**SM 20:1;O2**

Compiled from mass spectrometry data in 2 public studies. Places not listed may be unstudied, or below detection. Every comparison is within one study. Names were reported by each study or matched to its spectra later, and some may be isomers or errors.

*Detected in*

entorhinal cortex (Mus musculus) | 1 study
primary visual cortex (Mus musculus) | 1 study
retina (Mus musculus) | 1 study
choroid/RPE (Mus musculus) | 1 study